# Sus scrofa NP_001177161.2 – 2,4-dienoyl-CoA reductase, mitochondrial

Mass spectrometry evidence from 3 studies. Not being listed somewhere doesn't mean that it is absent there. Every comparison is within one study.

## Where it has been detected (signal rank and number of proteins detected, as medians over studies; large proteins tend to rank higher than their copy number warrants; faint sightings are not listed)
- heart — no. 180 of 1300 (2 studies, 170 to 190)
- skeletal muscle — no. 390 of 1800 (2 studies, 310 to 460)
- skeletal muscle (thigh) — no. 390 of 1700 (1 study)
- skeletal muscle (upper arm) — no. 380 of 1600 (1 study)
- biceps femoris muscle — no. 310 of 910 (1 study)
- triceps brachii muscle — no. 320 of 950 (1 study)
- muscle satellite cells — no. 920 of 2700 (1 study)

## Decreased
- skeletal muscle of domestic pigs; DMD exon 52 deletion vs wild type, younger than 1 week: 2.1-fold (n=4)